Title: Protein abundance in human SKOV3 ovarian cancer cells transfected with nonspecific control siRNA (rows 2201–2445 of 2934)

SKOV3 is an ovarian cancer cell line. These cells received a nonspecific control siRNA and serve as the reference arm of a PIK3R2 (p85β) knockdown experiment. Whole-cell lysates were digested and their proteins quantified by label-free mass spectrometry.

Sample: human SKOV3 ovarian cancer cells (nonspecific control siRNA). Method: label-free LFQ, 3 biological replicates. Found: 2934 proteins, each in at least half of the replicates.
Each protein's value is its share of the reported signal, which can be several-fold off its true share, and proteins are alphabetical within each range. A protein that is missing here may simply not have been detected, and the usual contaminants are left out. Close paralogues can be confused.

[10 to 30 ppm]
AASDHPPT, L-aminoadipate-semialdehyde dehydrogenase-phosphopantetheinyl transferase
AATF, Protein AATF
ABCF3, ATP-binding cassette sub-family F member 3
ABHD11, sn-1-specific diacylglycerol lipase ABHD11
ACBD5, Acyl-CoA-binding domain-containing protein 5
ACSL4, Long-chain-fatty-acid--CoA ligase 4
ACSS2, Acetyl-coenzyme A synthetase, cytoplasmic
AFG2A, ATPase family gene 2 protein homolog A
AGO2, Protein argonaute-2
AGPAT3, 1-acyl-sn-glycerol-3-phosphate acyltransferase gamma
AHCTF1, Protein ELYS
AKAP8, A-kinase anchor protein 8
ALDH2, Aldehyde dehydrogenase, mitochondrial
AP1S2, AP-1 complex subunit sigma-2
AQR, RNA helicase aquarius
ARFGAP2, ADP-ribosylation factor GTPase-activating protein 2
ARHGEF10, Rho guanine nucleotide exchange factor 10
ARL2, ADP-ribosylation factor-like protein 2
ASPSCR1, Tether containing UBX domain for GLUT4
ATAD3B, ATPase family AAA domain-containing protein 3B
ATF2, Cyclic AMP-dependent transcription factor ATF-2
BOP1, Ribosome biogenesis protein BOP1
BRD2, Bromodomain-containing protein 2
BZW2, eIF5-mimic protein 1
C11orf54, Ester hydrolase C11orf54
C12orf57, Protein C10
CALD1, Caldesmon
CAP2, Adenylyl cyclase-associated protein 2
CC2D1A, Coiled-coil and C2 domain-containing protein 1A
CCDC50, Coiled-coil domain-containing protein 50
CDC73, Parafibromin
CDCP1, CUB domain-containing protein 1
CFDP1, Craniofacial development protein 1
CHCHD6, MICOS complex subunit MIC25
CHMP6, Charged multivesicular body protein 6
CMBL, Carboxymethylenebutenolidase homolog
CNPY3, Protein canopy homolog 3
COG3, Conserved oligomeric Golgi complex subunit 3
COQ9, Ubiquinone biosynthesis protein COQ9, mitochondrial
CPSF2, Cleavage and polyadenylation specificity factor subunit 2
CSNK1A1/CSNK1A1L, Casein kinase I isoform alpha
CTCF, Transcriptional repressor CTCF
DBR1, Lariat debranching enzyme
DCTN6, Dynactin subunit 6
DDX41, Probable ATP-dependent RNA helicase DDX41
DHX16, Pre-mRNA-splicing factor ATP-dependent RNA helicase DHX16
DNMT1, DNA (cytosine-5)-methyltransferase 1
DOHH, Deoxyhypusine hydroxylase
DPP9, Dipeptidyl peptidase 9
DPYD, Dihydropyrimidine dehydrogenase [NADP(+)]
DYNLT3, Dynein light chain Tctex-type 3
ELP3, Elongator complex protein 3
EMC7, Endoplasmic reticulum membrane protein complex subunit 7
ENDOG, Endonuclease G, mitochondrial
EPN1, Epsin-1
ERAP1, Endoplasmic reticulum aminopeptidase 1
ERBIN, Erbin
ERI1, 3'-5' exoribonuclease 1
EXOC4, Exocyst complex component 4
EXOC5, Exocyst complex component 5
EXOSC2, Exosome complex component RRP4
EXOSC7, Exosome complex component RRP42
F11R, Junctional adhesion molecule A
FADD, FAS-associated death domain protein
FHIP2A, FHF complex subunit HOOK interacting protein 2A
FN3KRP, Ketosamine-3-kinase
FNBP1, Formin-binding protein 1
FNBP1L, Formin-binding protein 1-like
GAK, Cyclin-G-associated kinase
GALNT7, N-acetylgalactosaminyltransferase 7
GBF1, Golgi-specific brefeldin A-resistance guanine nucleotide exchange factor 1
GCLM, Glutamate--cysteine ligase regulatory subunit
GLRX5, Glutaredoxin-related protein 5, mitochondrial
GLYR1, Cytokine-like nuclear factor N-PAC
GON7, EKC/KEOPS complex subunit GON7
GPX8, Probable glutathione peroxidase 8
GULP1, PTB domain-containing engulfment adapter protein 1
HACD1, Very-long-chain (3R)-3-hydroxyacyl-CoA dehydratase 1
HAT1, Histone acetyltransferase type B catalytic subunit
HCCS, Holocytochrome c-type synthase
HDDC2, 5'-deoxynucleotidase HDDC2
HGD, Homogentisate 1,2-dioxygenase
HGS, Hepatocyte growth factor-regulated tyrosine kinase substrate
HMGB2, High mobility group protein B2
HS1BP3, HCLS1-binding protein 3
HSPBP1, Hsp70-binding protein 1
IGF2BP3, Insulin-like growth factor 2 mRNA-binding protein 3
IMPDH1, Inosine-5'-monophosphate dehydrogenase 1
ISOC1, Isochorismatase domain-containing protein 1
KAZN, Kazrin
KCMF1, E3 ubiquitin-protein ligase KCMF1
KIAA2013, Uncharacterized protein KIAA2013
KIF21A, Kinesin-like protein KIF21A
KLC4, Kinesin light chain 4
L3HYPDH, Trans-3-hydroxy-L-proline dehydratase
LAMC2, Laminin subunit gamma-2
LCN2, Neutrophil gelatinase-associated lipocalin
LMAN2L, VIP36-like protein
LRRC40, Leucine-rich repeat-containing protein 40
LUZP1, Leucine zipper protein 1
MAGED2, Melanoma-associated antigen D2
MBP, Myelin basic protein
MCCC1, Methylcrotonoyl-CoA carboxylase subunit alpha, mitochondrial
MCM5, DNA replication licensing factor MCM5
MFF, Mitochondrial fission factor
MGMT, Methylated-DNA--protein-cysteine methyltransferase
MICU2, Calcium uptake protein 2, mitochondrial
MKI67, Proliferation marker protein Ki-67
MRPL2, Large ribosomal subunit protein uL2m
MRPL38, Large ribosomal subunit protein mL38
MRPL46, Large ribosomal subunit protein mL46
MRPL54, Large ribosomal subunit protein mL54
MRPL58, Large ribosomal subunit protein mL62
MRRF, Ribosome-recycling factor, mitochondrial
MVD, Diphosphomevalonate decarboxylase
MYO1E, Unconventional myosin-Ie
NARS2, Asparaginyl-tRNA synthetase
NCAPD2, Condensin complex subunit 1
NCAPG, Condensin complex subunit 3
NCOA5, Nuclear receptor coactivator 5
NCSTN, Nicastrin
NDUFA11, NADH dehydrogenase [ubiquinone] 1 alpha subcomplex subunit 11
NDUFA12, NADH dehydrogenase [ubiquinone] 1 alpha subcomplex subunit 12
NDUFAF2, NADH dehydrogenase [ubiquinone] 1 alpha subcomplex assembly factor 2
NDUFB5, NADH dehydrogenase [ubiquinone] 1 beta subcomplex subunit 5, mitochondrial
NECTIN2, Nectin-2
NEK9, Serine/threonine-protein kinase Nek9
NELFA, Negative elongation factor A
NELFE, Negative elongation factor E
NFS1, Cysteine desulfurase
NR2C2AP, Nuclear receptor 2C2-associated protein
NRBP1, Nuclear receptor-binding protein
NUFIP2, FMR1-interacting protein NUFIP2
NUP160, Nuclear pore complex protein Nup160
NUP188, Nucleoporin NUP188
NXF1, Nuclear RNA export factor 1
OCRL, Inositol polyphosphate 5-phosphatase OCRL
OPTN, Optineurin
OSBPL11, Oxysterol-binding protein-related protein 11
OTULIN, Ubiquitin thioesterase otulin
P2RX4, P2X purinoceptor 4
PAF1, RNA polymerase II-associated factor 1 homolog
PANK4, 4'-phosphopantetheine phosphatase
PAPOLA, Poly(A) polymerase alpha
PBRM1, Protein polybromo-1
PELP1, Proline-, glutamic acid- and leucine-rich protein 1
PGPEP1, Pyroglutamyl-peptidase 1
PIP4K2B, Phosphatidylinositol 5-phosphate 4-kinase type-2 beta
PITHD1, PITH domain-containing protein 1
PKP2, Plakophilin-2
PKP4, Plakophilin-4
POLR2C, DNA-directed RNA polymerase II subunit RPB3
POLRMT, DNA-directed RNA polymerase, mitochondrial
PPIH, Peptidyl-prolyl cis-trans isomerase H
PPIL4, Peptidyl-prolyl cis-trans isomerase-like 4
PPM1B, Protein phosphatase 1B
PPM1F, Protein phosphatase 1F
PPP1R21, Protein phosphatase 1 regulatory subunit 21
PPP1R8, Nuclear inhibitor of protein phosphatase 1
PPP2R5E, Serine/threonine-protein phosphatase 2A 56 kDa regulatory subunit epsilon isoform
PRP4K, Serine/threonine-protein kinase PRP4 homolog
PRPSAP2, Phosphoribosyl pyrophosphate synthase-associated protein 2
PTGR2, Prostaglandin reductase 2
PTPN12, Tyrosine-protein phosphatase non-receptor type 12
PTPN23, Tyrosine-protein phosphatase non-receptor type 23
PXK, PX domain-containing protein kinase-like protein
PYCR2, Pyrroline-5-carboxylate reductase 2
PYM1, Partner of Y14 and mago
RAB13, Ras-related protein Rab-13
RAB23, Ras-related protein Rab-23
RAB3D, Ras-related protein Rab-3D
RAB3GAP2, Rab3 GTPase-activating protein non-catalytic subunit
RAB8B, Ras-related protein Rab-8B
RABEP2, Rab GTPase-binding effector protein 2
RABGAP1, Rab GTPase-activating protein 1
RABL6, Rab-like protein 6
RASA1, Ras GTPase-activating protein 1
RBCK1, RanBP-type and C3HC4-type zinc finger-containing protein 1
RBM15, RNA-binding protein 15
RBM47, RNA-binding protein 47
RCOR1, REST corepressor 1
RGS10, Regulator of G-protein signaling 10
RIPK1, Receptor-interacting serine/threonine-protein kinase 1
RIPK2, Receptor-interacting serine/threonine-protein kinase 2
ROCK2, Rho-associated protein kinase 2
RRP12, RRP12-like protein
RRP9, U3 small nucleolar RNA-interacting protein 2
RUFY2, RUN and FYVE domain-containing protein 2
S100A14, Protein S100-A14
S100A3, Protein S100-A3
SAMD4B, Protein Smaug homolog 2
SAMD9, Sterile alpha motif domain-containing protein 9
SELENOO, Protein adenylyltransferase SelO, mitochondrial
SERPINE2, Glia-derived nexin
SGTB, Small glutamine-rich tetratricopeptide repeat-containing protein beta
SLC38A2, Sodium-coupled neutral amino acid symporter 2
SLC4A1AP, Kanadaptin
SLC4A7, Sodium bicarbonate cotransporter 3
SLTM, SAFB-like transcription modulator
SMG1, Serine/threonine-protein kinase SMG1
SNX4, Sorting nexin-4
SORCS2, VPS10 domain-containing receptor SorCS2
SP100, Nuclear autoantigen Sp-100
SPRYD4, SPRY domain-containing protein 4
SQSTM1, Sequestosome-1
SRSF4, Serine/arginine-rich splicing factor 4
STAU2, Double-stranded RNA-binding protein Staufen homolog 2
STK39, STE20/SPS1-related proline-alanine-rich protein kinase
STK4, Serine/threonine-protein kinase 4
STUB1, E3 ubiquitin-protein ligase CHIP
STX12, Syntaxin-12
STX16, Syntaxin-16
SUMF2, Inactive C-alpha-formylglycine-generating enzyme 2
SUN1, SUN domain-containing protein 1
SYNM, Synemin
TACC3, Transforming acidic coiled-coil-containing protein 3
TATDN1, Deoxyribonuclease TATDN1
TBL3, Transducin beta-like protein 3
TCIRG1, V-type proton ATPase 116 kDa subunit a 3
TECR, Very-long-chain enoyl-CoA reductase
TMEM165, Putative divalent cation/proton antiporter TMEM165
TMEM263, Transmembrane protein 263
TMX1, Thioredoxin-related transmembrane protein 1
TPM1, Tropomyosin alpha-1 chain
TPRKB, EKC/KEOPS complex subunit TPRKB
TRAF6, TNF receptor-associated factor 6
TRIO, Triple functional domain protein
TRIP13, Pachytene checkpoint protein 2 homolog
TRNT1, CCA tRNA nucleotidyltransferase 1, mitochondrial
TSPAN15, Tetraspanin-15
TTC9C, Tetratricopeptide repeat protein 9C
UBE2G2, Ubiquitin-conjugating enzyme E2 G2
UBXN7, UBX domain-containing protein 7
VAPB, Vesicle-associated membrane protein-associated protein B/C
VCPIP1, Deubiquitinating protein VCPIP1
VPS29, Vacuolar protein sorting-associated protein 29
VWA8, von Willebrand factor A domain-containing protein 8
WBP11, WW domain-binding protein 11
WDR82, WD repeat-containing protein 82
WTAP, Pre-mRNA-splicing regulator WTAP
XRCC1, DNA repair protein XRCC1
YLPM1, YLP motif-containing protein 1
YTHDC1, YTH domain-containing protein 1
ZC3H4, Zinc finger CCCH domain-containing protein 4
ZDHHC5, Palmitoyltransferase ZDHHC5